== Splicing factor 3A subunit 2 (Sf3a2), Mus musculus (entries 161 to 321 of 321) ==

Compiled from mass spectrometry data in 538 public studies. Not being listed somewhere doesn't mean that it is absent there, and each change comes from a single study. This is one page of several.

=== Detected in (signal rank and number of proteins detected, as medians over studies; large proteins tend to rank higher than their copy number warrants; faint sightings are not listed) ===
- bone marrow-derived macrophages | no. 2100 of 5600 (10 studies, middle half 1500 to 2500)
- Hoxb8-FL cells | no. 1400 of 2600 (1 study)
- bone marrow neutrophils | no. 1800 of 4000 (3 studies, 1600 to 1900)
- blastocyst | no. 1900 of 4400 (3 studies, 1100 to 3000)
- peritoneal macrophages | no. 2300 of 6800 (1 study)
- spinal cord macrophages | no. 2600 of 8400 (1 study)
- tenocytes | no. 2200 of 6200 (1 study)
- reprogrammed hepatocytes | no. 1800 of 3800 (1 study)
- bEnd.3 cells | no. 2100 of 5300 (2 studies, 1400 to 2800)
- Hoxb8-derived neutrophils | no. 1800 of 3900 (1 study)
- tendon | no. 1700 of 3600 (1 study)
- calvarial osteoblasts | no. 2000 of 4800 (1 study)
- NCU10K cells | no. 1800 of 3600 (1 study)
- liver endothelial cells | no. 1900 of 4100 (1 study)
- cecum | no. 2000 of 4200 (1 study)
- lung | no. 2300 of 5800 (15 studies, middle half 2000 to 2500)
- TtT/GF cells | no. 1300 of 2000 (1 study)
- bone marrow-derived dendritic cells | no. 1600 of 2900 (2 studies, 1500 to 1800)
- lung tumor | no. 2200 of 5000 (2 studies, 1800 to 2600)
- peritoneal mast cells | no. 2200 of 4700 (1 study)
- gonadal adipose tissue | no. 2500 of 6400 (1 study)
- hippocampal neurons | no. 2700 of 7300 (2 studies, 2600 to 2900)
- Th2 cells | no. 2700 of 7200 (2 studies, 1300 to 4100)
- kidney | no. 2500 of 6300 (14 studies, middle half 2300 to 3100)
- sciatic nerve | no. 2600 of 6400 (5 studies, 2100 to 4100)
- preosteoclasts | no. 2400 of 5600 (1 study)
- immortalized macrophages | no. 2300 of 4900 (1 study)
- skin fibroblasts | no. 2400 of 5400 (1 study)
- γδT17 cells | no. 2500 of 6100 (1 study)
- intestine | no. 2900 of 7600 (3 studies, 2000 to 2900)
- astrocytes | no. 2700 of 6800 (2 studies, 1400 to 4000)
- prefrontal cortex | no. 2600 of 6200 (1 study)
- colon epithelium (Mus musculus with Citrobacter rodentium) | no. 2700 of 6300 (1 study)
- pancreas | no. 2900 of 7400 (2 studies, 2700 to 3000)
- cerebral microvessels | no. 1600 of 2300 (1 study)
- brain | no. 2700 of 6400 (20 studies, middle half 2400 to 3700)
- hippocampal CA pyramidal cell layer | no. 2100 of 3800 (1 study)
- forepaw | no. 2000 of 3500 (1 study)
- left atrium | no. 2500 of 5300 (2 studies, 1800 to 3100)
- muscle satellite cells | no. 1800 of 2700 (1 study)
- ileum | no. 2700 of 6100 (1 study)
- muscle-tendon junction | no. 2000 of 3400 (1 study)
- podocytes | no. 2600 of 5500 (2 studies, 1300 to 3900)
- glomerulus | no. 2500 of 5100 (4 studies, 1900 to 2700)
- colon | no. 2200 of 3900 (9 studies, middle half 1600 to 2700)
- right atrium | no. 2600 of 5500 (2 studies, 2000 to 3200)
- RAW264.7 cells (Mus musculus with Streptococcus suis) | no. 1900 of 2800 (1 study)
- forearm bone | no. 2900 of 6400 (1 study)
- skeletal muscle | no. 2900 of 6500 (3 studies, 2600 to 4200)
- pelvis | no. 2900 of 6100 (1 study)
- diaphragm | no. 2900 of 6100 (1 study)
- right ventricle | no. 2600 of 4900 (2 studies, 1900 to 3300)
- subcutaneous white adipose tissue | no. 3100 of 7100 (2 studies, 2600 to 3700)
- proximal colon | no. 2900 of 5900 (1 study)
- hypothalamus | no. 3100 of 6700 (4 studies, 2700 to 4400)
- back skin | no. 2300 of 3600 (1 study)
- late 1-cell embryo | no. 2700 of 5200 (2 studies, 2500 to 3000)
- cerebral cortex | no. 3000 of 6300 (11 studies, middle half 2700 to 3600)
- quadriceps muscle | no. 2100 of 3100 (1 study)
- distal colon | no. 2900 of 6000 (1 study)
- epididymal white adipose tissue | no. 3000 of 6200 (3 studies, 2600 to 4400)
- MII oocytes | no. 2800 of 5200 (2 studies, 2400 to 3200)
- liver | no. 2800 of 5400 (58 studies, middle half 2300 to 3200)
- small intestine | no. 3000 of 6000 (2 studies, 2300 to 3700)
- cardiomyocytes | no. 3000 of 5800 (2 studies, 2500 to 3400)
- late 2-cell embryo | no. 2800 of 5200 (2 studies, 2600 to 3100)
- mast cells | no. 3200 of 6600 (1 study)
- cortico-hippocampal neurons | no. 2400 of 3800 (1 study)
- kidney glomerulus | no. 3700 of 8800 (1 study)
- MH22a cells | no. 3200 of 6300 (1 study)
- heart | no. 2800 of 4800 (11 studies, middle half 2400 to 3100)
- NSC-34 cells | no. 3200 of 6300 (1 study)
- visceral adipose tissue | no. 3900 of 8700 (1 study)
- hippocampus | no. 3200 of 5900 (16 studies, middle half 2600 to 4000)
- sublingual gland | no. 2600 of 3900 (1 study)
- femur | no. 3300 of 6200 (1 study)
- left ventricle | no. 3000 of 4900 (3 studies, 2000 to 3800)
- liver sinusoidal endothelial cells | no. 3400 of 6500 (1 study)
- aorta | no. 3000 of 4800 (1 study)
- heart left ventricle | no. 3100 of 5100 (1 study)
- colon epithelial cells | no. 3000 of 4700 (5 studies, 1700 to 3100)
- striatum | no. 3400 of 6100 (6 studies, 2300 to 5500)
- thalamus | no. 4200 of 8800 (1 study)
- cortex | no. 3600 of 6700 (1 study)
- brown adipose tissue | no. 3700 of 7000 (2 studies, 3400 to 4000)
- kidney tubules | no. 3500 of 6100 (2 studies, 3100 to 3800)
- N9 microglia | no. 3600 of 6300 (1 study)
- primary hepatocytes | no. 3200 of 4900 (2 studies, 3000 to 3400)
- soleus muscle | no. 3200 of 5000 (3 studies, 2400 to 3400)
- cultured hippocampal neurons | no. 3100 of 4400 (1 study)
- subcutaneous adipose tissue | no. 4300 of 8700 (1 study)
- spinal cord neural stem cells | no. 3500 of 5400 (1 study)
- cortical astrocytes | no. 4200 of 6500 (1 study)
- gonadal white adipocytes | no. 5000 of 7600 (1 study)

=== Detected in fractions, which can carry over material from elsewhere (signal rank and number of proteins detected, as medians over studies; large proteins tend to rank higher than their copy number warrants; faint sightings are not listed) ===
- embryonic fibroblasts, chromatin gradient fraction 2 | no. 100 of 1900 (1 study)
- liver, nucleus | no. 150 of 2800 (1 study)
- brain, nucleus | no. 180 of 3100 (1 study)
- C2C12 cells, nucleus | no. 360 of 5800 (1 study)
- forebrain excitatory neurons, nucleus | no. 300 of 2100 (1 study)
- liver, pericentric heterochromatin | no. 310 of 2100 (1 study)
- embryonic stem cells, nuclear extract | no. 380 of 3200 (2 studies, 290 to 470)
- embryonic stem cells, acid-extracted histones | no. 250 of 1200 (1 study)
- pachytene/diplotene/diakinesis spermatocytes, chromatin | no. 340 of 2000 (1 study)
- kidney, nuclear extract | no. 660 of 7200 (1 study)
- frontal cortex, synaptosomes | no. 480 of 3000 (1 study)
- embryonic stem cells, nucleus | no. 590 of 4200 (3 studies, 240 to 940)
- Engelbreth-Holm-Swarm sarcoma, extracellular matrix | no. 390 of 1600 (1 study)
- leptotene/zygotene spermatocytes, chromatin | no. 400 of 1700 (1 study)
- liver, nuclear extract | no. 810 of 6500 (1 study)
- prostate dorsolateral lobe, extracellular matrix | no. 350 of 1200 (1 study)
- mesothelial cells, membranes | no. 840 of 6000 (1 study)
- MH-S cells, extracellular vesicles | no. 730 of 4300 (1 study)
- brain, pericentric heterochromatin | no. 610 of 2800 (1 study)
- pluripotent stem cells, chromatin | no. 880 of 5600 (1 study)
- hepatic stellate cells, membranes | no. 740 of 3900 (1 study)
- embryonic stem cells, chromatin | no. 720 of 3500 (5 studies, 550 to 1000)
- bone marrow, cytoplasm | no. 1100 of 7300 (1 study)
- bone marrow-derived dendritic cells, phagosomes | no. 620 of 2300 (1 study)
- small intestinal epithelial cells, membranes | no. 1100 of 6400 (1 study)
- lung, nuclear extract | no. 1200 of 7400 (1 study)
- bone marrow neutrophils, neutrophil extracellular traps | no. 990 of 4600 (1 study)
- bone marrow neutrophils, neutrophil extracellular traps (Mus musculus with SFTS virus) | no. 1000 of 4200 (1 study)
- early differentiated embryonic stem cells, chromatin | no. 1000 of 4200 (1 study)
- J774 macrophages, light membranes | no. 920 of 3100 (1 study)
- bone marrow, membranes | no. 1700 of 8500 (1 study)
- epiblast stem cells, chromatin | no. 1200 of 4000 (1 study)

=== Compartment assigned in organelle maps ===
- nucleus, non-chromatin | E14TG2a cells

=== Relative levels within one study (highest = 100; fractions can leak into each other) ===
- blastocyst 100, morula 54, 8-cell embryo 48, late 1-cell embryo 42, down to MII oocytes 35
- liver nucleus 100, brain nucleus 95, liver pericentric heterochromatin 49, brain pericentric heterochromatin 16
- microglia 100, BV-2 cells 27, cultured microglia 17
- spleen 100, bone marrow 82, large intestine 75, kidney 64, down to heart 26
- paw skin 100, dorsal root ganglion 87, dorsal spinal cord 66, sciatic nerve 43
- fractions of neural stem cells: nucleus 100, whole 28, cytosol 27

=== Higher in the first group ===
- secreted proteins in concentrated culture supernatant of mouse 9091 pancreatic cancer cells; trametinib plus nintedanib (3 days) vs untreated: 2.8x (n=3)
- secreted proteins in concentrated culture supernatant of mouse 9091 pancreatic cancer cells; trametinib plus nintedanib (7 days) vs untreated: 3.1x (n=3)
- blastocysts from C57BL/6J female x PWK/PhJ male mice, cultured in vitro from 8-cell embryos vs full-grown oocytes of C57BL/6J female mice; blastocyst vs full-grown oocyte: 15x (n=2)
- kidney of adult mice; unilateral ureteral obstruction vs sham operation: 1.8x (n=5)
- sciatic nerve of 4-week-old male mice; spared nerve injury vs sham surgery, 14 days after: 1.5x (n=6)

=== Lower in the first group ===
- neutrophils differentiated from mouse Hoxb8 cells for 4 days vs mouse Hoxb8 cell-derived progenitors, before differentiation; day 4 neutrophils vs day 0 progenitors, control cells: 1.6x (n=3)
- mini-gut organoids grown from mouse Lgr5+ intestinal stem cells in Matrigel; differentiated enterocyte-like state (Wnt inhibition with IWP-2) vs crypt-like state (Wnt stimulation with CHIR99021): 1.7x (n=3)
- mini-gut organoids grown in Matrigel from mouse Lgr5+ intestinal stem cells; differentiated (Wnt inhibition, IWP-2) vs crypt-like (Wnt stimulation, CHIR99021): 1.7x (n=3)
- kidney of C57BL/6J mice; 4 weeks vs 1 week of age: 1.7x (n=10)
- quiescent primary lung fibroblasts from mice, grown to confluence in culture; 32 °C vs 37 °C, both in 350 mOsm/l medium: 1.4x (n=2)
- mouse NIH-3T3 fibroblasts; valinomycin vs vehicle: 1.5x (n=3)
- oocytes isolated from mouse ovaries; postnatal day 5 vs day 2: 2.1x (n=6)
- oocytes isolated from mouse ovaries; postnatal day 15 vs day 10: 2.2x (n=6)

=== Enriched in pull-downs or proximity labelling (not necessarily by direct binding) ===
- anti-ID4 pull-downs from mouse Comma-Dβ mammary epithelial cells vs anti-IgG pull-downs from mouse Comma-Dβ mammary epithelial cells; ID4 pull-down vs IgG control: 5.8x (n=6)
- phagosome lumen proximity-labeling pull-downs from immortalized mouse bone marrow-derived macrophages; HRP-coated bead phagosome labeling vs BSA-coated bead (no HRP) control: 2x (n=3)
- phagosome lumen proximity-labeling pull-downs from immortalized mouse bone marrow-derived macrophages; HRP-coated E. coli phagosome labeling vs unlabeled E. coli control: 2.6x (n=3)
- chromatin immunoprecipitates from formaldehyde-crosslinked lung of C57BL/6N mice; CLOCK pull-down vs IgG control, ZT4: 3.5x (n=3)

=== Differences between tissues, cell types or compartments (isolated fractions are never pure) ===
- Mus musculus; brain capillary fraction vs whole brain lysate: 1.8x higher (n=4)
- Mus musculus; isolated brain endothelial cells vs full brain tissue: 6x higher (n=4)
- Mus musculus; cerebellum vs frontal cortex: 1.7x higher (n=8)
- Mus musculus nuclear extract; lung vs liver, ZT7: 2.1x lower (n=3)
- mouse neural stem cells; nucleus vs whole cell input: 3.6x higher (n=4)
- mouse neural stem cells; nucleus vs cytosol: 3.7x higher (n=4)
- Mus musculus T-cell blasts; TIS vs parental cell lysate: 6.7x lower (n=3)
- Mus musculus T-cell blasts; exosomes vs parental cell lysate: 4.2x lower (n=3)
- Mus musculus T-cell blasts; TIS vs parental cell lysate: 4.8x lower (n=3)
- Mus musculus T-cell blasts; exosomes vs parental cell lysate: 5x lower (n=3)
- soleus muscle of mice, dissected into parts; tendon vs central muscle: 3.4x higher (n=4)